**ndufs5 (NADH dehydrogenase [ubiquinone] iron-sulfur protein 5), Danio rerio**

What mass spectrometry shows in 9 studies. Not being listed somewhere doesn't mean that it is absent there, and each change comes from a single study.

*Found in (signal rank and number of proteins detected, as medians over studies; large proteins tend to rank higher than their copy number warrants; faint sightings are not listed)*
- ventricle | rank 320 of 5000 (1 study)
- atrium | rank 410 of 5300 (1 study)
- heart atrium | rank 240 of 830 (1 study)
- larval trunk | rank 1200 of 5700 (1 study)
- eye | rank 1100 of 2700 (1 study)
- embryo | rank 1300 of 3800 (1 study)
- endothelial cells | rank 1200 of 2000 (1 study)
- sperm | rank 1900 of 4700 (1 study)
- liver | rank 2200 of 5200 (1 study)
- PAC2 cells | rank 2800 of 6400 (1 study)